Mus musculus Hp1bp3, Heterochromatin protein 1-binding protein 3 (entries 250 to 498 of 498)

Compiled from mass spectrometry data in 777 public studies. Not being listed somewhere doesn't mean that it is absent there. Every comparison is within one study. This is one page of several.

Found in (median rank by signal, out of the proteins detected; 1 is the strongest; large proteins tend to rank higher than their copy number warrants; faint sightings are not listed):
C2C12 myotubes — rank 1100 of 3700 (4 studies, 450 to 1800)
lung fibroblasts — rank 1600 of 7100 (1 study)
Paneth cells — rank 1300 of 4600 (1 study)
cortex — rank 1100 of 3400 (2 studies, 920 to 1300)
muscle satellite cells — rank 1000 of 2700 (1 study)
hepatocytes — rank 1200 of 3900 (5 studies, 1200 to 1700)
Paneth cells (Mus musculus with Salmonella enterica) — rank 1300 of 4600 (1 study)
tibialis anterior muscle — rank 1100 of 3000 (1 study)
cecal submucosal edema — rank 920 of 2100 (1 study)
pancreatic cancer organoids — rank 1500 of 5100 (1 study)
skeletal muscle — rank 1200 of 3600 (13 studies, middle half 920 to 1700)
monocytic MDSCs — rank 890 of 1900 (1 study)
pre-B cells — rank 1100 of 3000 (2 studies, 1100 to 1200)
liver — rank 1500 of 5200 (72 studies, middle half 1200 to 1900)
testis — rank 1500 of 5200 (7 studies, 290 to 3000)
lung tumor-derived cells — rank 970 of 2000 (1 study)
pulmonary artery smooth muscle cells — rank 1000 of 2200 (1 study)
small intestine — rank 1700 of 6000 (2 studies, 1400 to 2000)
hepatocellular carcinoma tumor — rank 740 of 1100 (1 study)
3T3-L1 adipocytes — rank 1200 of 3000 (1 study)
colon crypt stem cells — rank 940 of 1600 (1 study)
brainstem — rank 1700 of 5000 (2 studies, 870 to 2400)
lung adenocarcinoma cells — rank 1800 of 5500 (1 study)
colon absorptive progenitor cells — rank 990 of 1600 (1 study)
flexor digitorum brevis muscle — rank 1000 of 1700 (1 study)
RIL-175 cells — rank 1100 of 1900 (1 study)
bone marrow-derived macrophages (Mus musculus with Mycobacterium avium) — rank 1200 of 2100 (1 study)
colon enterocytes — rank 970 of 1500 (1 study)
neural progenitor cells — rank 1200 of 2400 (3 studies, 310 to 1200)
triceps brachii muscle — rank 1100 of 2000 (1 study)
epididymal white adipose tissue — rank 1800 of 4800 (5 studies, 460 to 2100)
CT26 cells — rank 1200 of 2100 (1 study)
cochlea — rank 990 of 1500 (1 study)
Pfa1 cells — rank 1600 of 4100 (1 study)
small cell lung cancer cells — rank 2000 of 5700 (1 study)
visceral adipose tissue — rank 2100 of 6300 (2 studies, 1700 to 2400)
subcutaneous adipose tissue — rank 2100 of 6200 (2 studies, 1500 to 2600)
cortico-hippocampal neurons — rank 1600 of 3800 (1 study)
BV-2 cells — rank 2100 of 6200 (3 studies, 360 to 2500)
colonic mucus — rank 1000 of 1500 (1 study)
neocortex — rank 1900 of 5100 (1 study)
mIMCD-3 cells — rank 1900 of 5100 (2 studies, 570 to 3300)
pericytes — rank 1900 of 5000 (1 study)
sperm — rank 1800 of 4200 (3 studies, 1200 to 1800)
Pfa1 embryonic fibroblasts — rank 1400 of 2800 (1 study)
embryo — rank 2100 of 5400 (2 studies, 1700 to 2400)
GT1-7 cells — rank 1700 of 3700 (1 study)
kidney medullary cells — rank 1900 of 4200 (1 study)
quadriceps muscle — rank 1800 of 3700 (2 studies, 1300 to 2200)
ventral tegmental area — rank 1700 of 3200 (1 study)
retinal progenitor cells — rank 2100 of 4700 (1 study)
lens fiber cells — rank 1500 of 2300 (1 study)
pluripotent stem cells — rank 2600 of 7000 (1 study)
activated splenocytes — rank 2300 of 5000 (1 study)
round spermatids — rank 2500 of 6100 (2 studies, 2000 to 3000)
NCU10K cells — rank 2000 of 3600 (1 study)
Hepa 1-6 cells — rank 2600 of 6100 (2 studies, 2600 to 2700)
skin fibroblasts — rank 2500 of 5400 (1 study)
gastrocnemius muscle — rank 2100 of 3800 (4 studies, 1500 to 2300)
ML-1 cells — rank 3000 of 7000 (1 study)
embryonic stem cells — rank 3000 of 5600 (17 studies, middle half 2800 to 3300)
CGR8 cells — rank 3200 of 6000 (1 study)
cultured hippocampal neurons — rank 3000 of 4400 (1 study)
iKras PDAC cells — rank 3300 of 5100 (1 study)
gastruloids — rank 3400 of 5000 (1 study)
mammary xenograft tumor (Homo sapiens with Mus musculus) — rank 5400 of 8300 (1 study)

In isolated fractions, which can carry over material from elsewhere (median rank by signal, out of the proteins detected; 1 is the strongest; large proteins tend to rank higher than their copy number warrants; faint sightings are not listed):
C2C12 cells, nucleus — rank 6 of 5800 (1 study)
brain, pericentric heterochromatin — rank 26 of 2800 (1 study)
forebrain excitatory neurons, nucleus — rank 30 of 2100 (1 study)
induced regulatory T cells, cell surface — rank 48 of 2400 (1 study)
retina outer nuclear layer, outer nuclear layer — rank 71 of 3200 (1 study)
liver, pericentric heterochromatin — rank 61 of 2100 (1 study)
early differentiated embryonic stem cells, chromatin — rank 150 of 4200 (1 study)
leptotene/zygotene spermatocytes, chromatin — rank 140 of 1700 (1 study)
brain microvessels, microvascular fragments — rank 410 of 9100 (1 study)
macrophages, ribosomes — rank 170 of 1400 (1 study)
spinal cord, insoluble fraction — rank 360 of 3800 (1 study)
Neuro-2a cells, insoluble fraction — rank 170 of 800 (1 study)
embryonic stem cells, chromatin — rank 370 of 3500 (5 studies, 330 to 1000)
neocortex, polysomes — rank 280 of 2000 (1 study)
RAW264.7 osteoclast-like cells, extracellular vesicles — rank 160 of 610 (1 study)
pluripotent stem cells, chromatin — rank 520 of 5600 (1 study)
cerebral cortex, synaptoneurosomes — rank 690 of 8600 (1 study)
neocortex, 80S ribosomes — rank 360 of 2200 (1 study)
brain, synaptoneurosomes — rank 510 of 4300 (1 study)
lung, nuclear extract — rank 700 of 7400 (1 study)
cortical neuron soma, soma — rank 660 of 5800 (1 study)
brain endothelial cells, extracellular vesicles — rank 610 of 4900 (1 study)
tail tendon, high salt/SDS extract — rank 300 of 1100 (1 study)
inferior colliculus, synaptosome-enriched P2 fraction — rank 610 of 4700 (1 study)
liver, nuclear extract — rank 750 of 6500 (1 study)
liver, post-nuclear supernatant — rank 580 of 3800 (1 study)
iKras PDAC cells, OOPS organic phase — rank 480 of 2600 (1 study)
pancreas, extracellular matrix-enriched fraction — rank 330 of 1200 (1 study)
bone marrow, membranes — rank 890 of 8500 (1 study)
retina photoreceptor segments, photoreceptor segments — rank 540 of 3000 (1 study)
brain, nucleus — rank 550 of 3100 (1 study)
pancreas, soluble fraction — rank 640 of 4000 (1 study)
urinary bladder, integral membranes — rank 440 of 1800 (1 study)
retina, membranes — rank 540 of 2600 (2 studies, 230 to 850)
bone marrow neutrophils, neutrophil extracellular traps — rank 720 of 4600 (1 study)
dental epithelium, nucleus — rank 480 of 2000 (1 study)
kidney, nuclear extract — rank 900 of 7200 (1 study)
heart, decellularized extracellular matrix — rank 560 of 2600 (1 study)
kidney, extracted fraction — rank 530 of 2300 (1 study)
epiblast stem cells, chromatin — rank 700 of 4000 (1 study)
pachytene/diplotene/diakinesis spermatocytes, chromatin — rank 520 of 2000 (1 study)
skeletal muscle, insoluble fraction — rank 490 of 1800 (1 study)
bone marrow, cytoplasm — rank 1000 of 7300 (1 study)
lung, soluble fraction — rank 530 of 1900 (1 study)
frontal cortex, synaptosomes — rank 720 of 3100 (1 study)
spleen, integral membranes — rank 640 of 2200 (1 study)
SCLC cells, extracellular vesicles — rank 650 of 2300 (1 study)
heart, membranes — rank 980 of 4900 (1 study)
brain, extracellular vesicles — rank 900 of 3700 (1 study)
brown adipose tissue, mitochondria — rank 980 of 4300 (1 study)
tail tendon, soluble fraction — rank 760 of 2600 (1 study)
heart left ventricle, soluble fraction — rank 950 of 3800 (1 study)
T-cell blasts, exosomes — rank 860 of 3100 (1 study)
bone marrow neutrophils, neutrophil extracellular traps (Mus musculus with SFTS virus) — rank 1000 of 4200 (1 study)
embryonic stem cells, nucleus — rank 1200 of 5400 (2 studies, 1200 to 1300)
hippocampus, cytosol — rank 1800 of 7800 (1 study)
hippocampus, synaptosomes — rank 2000 of 8100 (1 study)
C2C12 cells, cytoplasm — rank 2100 of 6900 (1 study)

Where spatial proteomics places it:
nucleus — kidney, liver, RAW264.7 cells

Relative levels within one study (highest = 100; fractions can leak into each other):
kidney 100, brain 77, liver 49
brain pericentric heterochromatin 100, liver pericentric heterochromatin 65, brain nucleus 5, liver nucleus 2
microglia 100, cultured microglia 19, BV-2 cells 2
brain 100, kidney 69, liver 46
lung 100, brain 63, large intestine 57, stomach 53, down to small intestine 17
fractions of neural stem cells: nucleus 100, whole 20, cytosol 6
fractions of 4T1 cells: small extracellular vesicles 100, 2800 g pellet 32, large extracellular vesicles 15, blebbisomes 6, down to motile vesicles 2

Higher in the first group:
Eif4a1 knockout vs wild type [splenic B cells from Cd23-cre mice activated for 24 h on CD40L-expressing feeder cells with IL-4]: 1.5× (n=3)
rapamycin vs no rapamycin, both with anti-IgM + anti-CD40 + IL-4 [primary B cells from mouse lymph nodes, activated in culture]: 1.9× (n=3)
MYCi361 vs untreated, both activated [primary B cells from mouse lymph nodes]: 1.7× (n=3)
quizartinib (24 h) vs untreated [mouse Ba/F3 cells expressing FLT3-ITD with the insertion in the juxtamembrane domain]: 1.7× (n=4)
PD184352 (2 uM) vs no inhibitor, both GP33-stimulated for 24 h [CD8 T cells sorted from lymph nodes of P14 TCR-transgenic mice after in vitro peptide stimulation]: 1.5× (n=3)
PD0325901 only (CHIR99021 withdrawn) for 1 day vs 2iL [mouse E14Tg2a embryonic stem cells]: 2.1× (n=3)
2i + LIF medium vs serum + LIF medium [chromatin purified by SPACE from 46C mouse embryonic stem cells]: 1.7× (n=2)
mTOR inhibitor (48 h) vs untreated [mouse E14 embryonic stem cells]: 1.5× (n=3)
8 weeks high-fat diet vs 8 weeks regular chow [epididymal visceral white adipose tissue of mice]: 2.2× (n=5)
4 weeks high-fat diet then 4 weeks chow vs 8 weeks regular chow [epididymal visceral white adipose tissue of mice]: 1.5× (n=5)
96 h vs 0 h [mouse embryonic stem cell-derived gastruloids]: 2× (n=3)
120 h vs 0 h [mouse embryonic stem cell-derived gastruloids]: 5.2× (n=3)
72 h vs 0 h [mouse embryonic stem cell-derived gastruloids]: 2.1× (n=3)
day 4 neutrophils vs day 0 progenitors, control cells [neutrophils differentiated from mouse Hoxb8 cells for 4 days vs mouse Hoxb8 cell-derived progenitors, before differentiation]: 1.7× (n=3)
unilateral ureteral obstruction vs sham operation [kidney of adult mice]: 7.4× (n=5)
high-fat diet vs normal chow diet [liver of adult male C57BL/6J mice]: 1.7× (n=2)
tirapazamine-resistant subline (kept in 5 µM tirapazamine) vs parental line [mouse MH22a hepatoma cells]: 1.5× (n=3)
round spermatids vs late diplotene spermatocytes [sorted male germ cells from mouse testis]: 1.6× (n=3)
CAG-TFAM overexpression vs control [skeletal muscle of C57BL/6N mice]: 2.6× (n=4)
4 weeks vs 1 week of age [spleen of C57BL/6J mice]: 1.7× (n=10)
human aromatase overexpression (AROM+) vs wild type [testis of 11-month-old male mice]: 2.3× (n=3)
Mov10l1 conditional knockout vs littermate control [testes of adult mice]: 1.6× (n=5)
NHWD870 (4 mg/kg, 3 weeks) vs untreated [testis of six-week-old male C57 mice]: 1.4× (n=3)

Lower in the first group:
LPS + IL-4 stimulation vs naive [primary B cells from mouse lymph nodes, activated in culture]: 2.9× (n=3)
activated vs naive [primary B cells from mouse lymph nodes]: 2.7× (n=3)
LPS and IL-4 (24 h) vs naive [CD19+ B cells sorted from lymph nodes of adult C57BL/6 mice]: 2.4× (n=3)
TLR9 ligand added vs none, in wild-type B cells stimulated with anti-IgM and anti-CD40 [splenic CD23+ B cells from mice, purified and stimulated in vitro]: 1.4× (n=4)
TLR9 ligand added vs none, in Rock1 knockout B cells stimulated with anti-IgM and anti-CD40 [splenic CD23+ B cells from mice, purified and stimulated in vitro]: 1.3× (n=4)
anti-CD40 (40 h) vs naive [B cells purified from lymph nodes of adult C57BL/6 mice]: 1.6× (n=3)
anti-CD40 + IL-4 (40 h) vs naive [B cells purified from lymph nodes of adult C57BL/6 mice]: 3.9× (n=3)
anti-IgM (40 h) vs naive [B cells purified from lymph nodes of adult C57BL/6 mice]: 3.9× (n=3)
anti-IgM + anti-CD40 (40 h) vs naive [B cells purified from lymph nodes of adult C57BL/6 mice]: 5.9× (n=3); this study has 2 more such comparisons
CD3/CD28 activation for 24 h vs non-stimulated, empty vector [primary CD4+ T cells from mice transduced with an empty vector]: 1.5× (n=4)
CD3/CD28 activation for 48 h vs non-stimulated, empty vector [primary CD4+ T cells from mice transduced with an empty vector]: 2.5× (n=4)
CD3/CD28 stimulation for 48 h vs not stimulated, Foxk1 knockout [CD8+ T cells from wild-type mice]: 5.1× (n=4)
DSS colitis day 10 vs healthy [decellularized extracellular matrix of colon from mice]: 2.6× (n=5)
wild-type C. rodentium-attached cells (6 dpi) vs uninfected [EpCAM+ colonic epithelial cells sorted from distal colon of C57BL/6 mice]: 1.3× (n=3)
day 3 vs day 0 of reprogramming, wild-type [mouse embryonic fibroblasts and early iPSC colonies during reprogramming with Yamanaka factors]: 1.9× (n=3)
day 3 vs day 0 of reprogramming, CYLD-deficient [mouse embryonic fibroblasts and early iPSC colonies during reprogramming with Yamanaka factors]: 2.1× (n=3)
cycloheximide (12 h) vs untreated (12 h) [cultured early preimplantation embryos of mice]: quantified only in Control 12 h (n=2)
72 h of epiblast-like cell induction vs untreated [mouse embryonic stem cells (E14TG2a) differentiated towards epiblast-like cells]: 1.8× (n=4)
48 h vs 0 h [mouse embryonic stem cell-derived gastruloids]: 2.6× (n=3)
cardiac-specific Cox10 knockout vs wild type [heart of young mice]: 1.4× (n=5)
LPS (24 h) vs untreated, in wild type cells [immortalized adult-derived mouse microglial (IMG) cells]: 1.8× (n=3)
LPS (24 h) vs untreated, in Kdm5b knockout cells [immortalized adult-derived mouse microglial (IMG) cells]: 1.6× (n=3)
high-fat diet-induced obesity vs chow-fed control [inguinal white adipose tissue of adult male C57BL/6J mice]: 2.7× (n=5)
4 weeks vs 1 week of age [kidney of C57BL/6J mice]: 1.7× (n=10)
ethanol vs untreated, in wild-type cells [mouse kidney medullary (KM) cells]: 3.5× (n=3)
AML1-ETO-driven vs MLL-AF9-driven leukemia [leukemia stem cell-enriched GFP+Kit+ bone marrow cells from mice transplanted with LSK cells transduced with an oncogene]: 1.7× (n=4)
4 weeks vs 1 week of age [liver of C57BL/6J mice]: 1.5× (n=10)
450 mOsm/l medium vs 350 mOsm/l control, both at 37 °C [quiescent primary lung fibroblasts from mice, grown to confluence in culture]: 1.5× (n=2)
IL-4 and IL-33 vs untreated [cultured primary mouse mast cells]: 1.6× (n=4)
IgE, IL-4 and IL-33 vs untreated [cultured primary mouse mast cells]: 2× (n=4)
24 h activation with anti-CD3/CD28 vs resting, young mice [naive CD4+ T cells purified from spleens of mice]: 3.3× (n=3)
valinomycin vs vehicle [mouse NIH-3T3 fibroblasts]: 1.6× (n=3)
postnatal day 5 vs day 2 [oocytes isolated from mouse ovaries]: quantified only in P2 (n=6)
Mycobacterium abscessus infection vs uninfected [microvesicles isolated from culture medium of mouse RAW 264.7 macrophages]: 1.6× (n=3)
AdipoR1 knockout vs wild type [neural retina of mice]: 1.6× (n=6)
activated (CD11a-positive) vs control (CD11a-negative) CD4+ T cells, in wild-type mice [flow-sorted splenic CD4+ T cells from Plasmodium chabaudi-infected mice at day 6 of infection]: 2.8× (n=3)
activated (CD11a-positive) vs control (CD11a-negative) CD4+ T cells, in P2rx7 knockout mice [flow-sorted splenic CD4+ T cells from Plasmodium chabaudi-infected mice at day 6 of infection]: 2.9× (n=3)
corneal abrasion (18 h) vs basal, in Pax6+/+ mice [tears of adult female mice]: 1.6× (n=5)
exercise training vs sedentary [triceps muscle of mice]: 1.8× (n=5)

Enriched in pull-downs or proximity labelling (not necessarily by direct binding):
anti-RBM5 rabbit antibody pull-down vs no-antibody control, wild type [brain tissue of wild-type and R6/2 Huntington's disease model mice, co-immunoprecipitation]: 13× (n=4)
MECP2 BioID pull-down vs luciferase BioID control [BioID streptavidin pull-downs from cultured mouse cortical neurons]: 3.6× (n=3)
FUS pull-down vs control pull-down [affinity pull-downs from cultured mouse cells]: 4.3× (n=4)
HDAC1-FLAG pull-down vs control pull-down [anti-FLAG pull-downs from mouse embryonic fibroblasts]: 2× (n=4)
EdU pulse vs DMSO control, harvested immediately [streptavidin pull-downs of EdU-labelled DNA-bound proteins from murine polyomavirus-infected C57 mouse embryonic fibroblasts]: 12× (n=5)
EdU pulse-chase (2 h) vs DMSO control with 2 h chase [streptavidin pull-downs of EdU-labelled DNA-bound proteins from murine polyomavirus-infected C57 mouse embryonic fibroblasts]: 17× (n=5)
Klf2 pull-down vs control pull-down [nuclear extracts of mouse embryonic stem cells incubated with beads]: 4.2× (n=2, technical repeats)
H3K9me3-targeted ProtA-Turbo vs IgG-targeted control, in Suv39h wild-type cells [streptavidin pull-downs after antibody-targeted ProtA-Turbo biotinylation in mouse embryonic stem cells]: 2.4× (n=2)
TRF2 ChIP vs IgG ChIP [ChIP pull-downs of crosslinked chromatin from mouse liver]: 2× (n=4)
MCM2-TurboID pull-down vs control [streptavidin pull-downs of biotinylated proteins from S-phase synchronized mouse NIH3T3 cells]: 350× (n=2)
POLE3-TurboID pull-down vs control [streptavidin pull-downs of biotinylated proteins from S-phase synchronized mouse NIH3T3 cells]: 530× (n=2)
POLE4-TurboID pull-down vs control [streptavidin pull-downs of biotinylated proteins from S-phase synchronized mouse NIH3T3 cells]: 100× (n=2)
anti-α1 IP vs anti-Gria2/3 control IP [immunoprecipitates from mouse olfactory bulb extract]: 3.2× (n=4)
wild-type Cplx4 peptide pull-down vs SNARE-binding-deficient mutant Cplx4 peptide pull-down [Cplx4 peptide affinity purifications from detergent extracts of adult mouse retina]: 2.9× (n=6, technical repeats)
p3xFlag-HMGB1 pull-down vs non-tagged HMGB1 control, both LPS-treated [anti-FLAG pull-downs from culture supernatant of mouse SIM-A9 microglial cells with doxycycline-induced HMGB1 expression]: 2.6× (n=3)

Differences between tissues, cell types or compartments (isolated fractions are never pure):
MoVes vs small EVs [extracellular vesicles from mouse 4T1 breast cancer cells]: 58× lower (n=3)
MoVes vs large EVs [extracellular vesicles from mouse 4T1 breast cancer cells]: 11× lower (n=3)
pericentric heterochromatin vs whole nuclei, brain [Mus musculus brain]: 20× higher (n=3)
brain capillary fraction vs whole brain lysate [Mus musculus]: 2.6× higher (n=4)
isolated brain endothelial cells vs full brain tissue [Mus musculus]: 5.1× higher (n=4)
cerebellum vs hippocampus, males [Mus musculus synaptic membranes]: 2.2× higher (n=4)
cerebellum vs frontal cortex [Mus musculus]: 1.8× higher (n=8)
GFP-positive interneurons vs GFP-negative cells, both from sham mice [Mus musculus]: 1.7× higher (n=6)
dentate gyrus granule cells vs CA pyramidal cells [Mus musculus]: 2.9× higher (n=2)
dorsal spinal cord vs dorsal root ganglia [Mus musculus]: 1.7× lower (n=6)
BFP-positive vs reporter-negative cells [FACS-sorted cells from mouse embryonic stem cell-derived gastruloids]: 2.7× lower (n=3)
RFP-positive vs reporter-negative cells [FACS-sorted cells from mouse embryonic stem cell-derived gastruloids]: 1.6× lower (n=3)
kidney vs brain [Mus musculus]: 1.5× lower (n=2)
liver vs brain [Mus musculus]: 1.6× lower (n=2)
pericentric heterochromatin vs whole nuclei, liver [Mus musculus liver]: 37× higher (n=3)
liver vs brain [Mus musculus]: 2.2× lower (n=2)
lung vs liver, ZT10 [Mus musculus nuclear extract]: 2.8× higher (n=3)
nucleus vs whole cell input [mouse neural stem cells]: 5× higher (n=4)
nucleus vs cytosol [mouse neural stem cells]: 15× higher (n=4)
preCFU-E vs preMegE, both wild type [Mus musculus]: 1.5× lower (n=3)
outer nuclear layer vs photoreceptor segments, in control mice [Mus musculus]: 8.4× higher (n=6)
TIS vs parental cell lysate [Mus musculus T-cell blasts]: 17× lower (n=3)
exosomes vs parental cell lysate [Mus musculus T-cell blasts]: 1.5× lower (n=3)
exosomes vs parental cell lysate [Mus musculus T-cell blasts]: 3.4× lower (n=3)
CD8+ vs CD4+ T-cell blast lysate [Mus musculus T-cell blasts]: 1.6× lower (n=3)
telencephalon vs cerebellum [Mus musculus]: 1.5× lower (n=4)

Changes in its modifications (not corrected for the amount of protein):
S144 phosphorylation (Q3TEA8): etoposide (0.5 µM, 4 h) vs untreated [mouse embryonic stem cells grown in SILAC medium]: 4.5× higher (n=2)
S157 phosphorylation (Q3TEA8): Ybx1 shRNA knockdown vs non-targeting shRNA [mouse Ba/F3 pro-B cells expressing JAK2 V617F]: 2× lower (n=4)
S249 phosphorylation (Q3TEA8): pilocarpine-induced status epilepticus vs mock treatment, both 4 h after, diazepam given to both [hippocampus of adult male C57BL/6N mice]: 2.3× higher (n=4)
S249 phosphorylation (Q3TEA8): 450 mOsm/l medium vs 350 mOsm/l control, both at 37 °C [quiescent primary lung fibroblasts from mice, grown to confluence in culture]: 1.9× lower (n=2)
S249 phosphorylation (Q3TEA8): 32 °C vs 37 °C, both in 350 mOsm/l medium [quiescent primary lung fibroblasts from mice, grown to confluence in culture]: 1.7× lower (n=2)
S431 phosphorylation (Q3TEA8): 32 °C vs 37 °C, both in 350 mOsm/l medium [quiescent primary lung fibroblasts from mice, grown to confluence in culture]: 2.1× lower (n=2)
S513 phosphorylation (Q3TEA8): 32 °C vs 37 °C, both in 350 mOsm/l medium [quiescent primary lung fibroblasts from mice, grown to confluence in culture]: 1.6× lower (n=2)
S6 phosphorylation (Q3TEA8): antimycin A vs untreated, both insulin-stimulated [mouse 3T3-L1 adipocytes differentiated in culture]: 3.4× lower (n=4)
S74 phosphorylation (Q3TEA8): JAK2 V617F vs wild-type JAK2, both untreated [mouse Ba/F3 pro-B cells expressing JAK2]: 4.8× lower (n=4)
S74 phosphorylation (Q3TEA8): quizartinib (24 h) vs untreated [mouse Ba/F3 cells expressing FLT3-ITD with the insertion in the juxtamembrane domain]: 3.4× higher (n=4)
S76 phosphorylation (Q3TEA8): EPO vs untreated, wild-type JAK2 [mouse Ba/F3 pro-B cells expressing JAK2]: quantified only in WT untreated (n=4)
T51 phosphorylation (Q3TEA8): EPO vs untreated, wild-type JAK2 [mouse Ba/F3 pro-B cells expressing JAK2]: 4.4× higher (n=4)
T85 phosphorylation (Q3TEA8): quizartinib (24 h) vs untreated [mouse Ba/F3 cells expressing FLT3-ITD with the insertion in the juxtamembrane domain]: 4.8× higher (n=4)
T85 phosphorylation (Q3TEA8): HBSS starvation (1 h) vs fed DMEM, in ULK1-re-expressing cells [ULK1/ULK2 double knockout mouse embryonic fibroblasts]: 1.6× lower (n=5)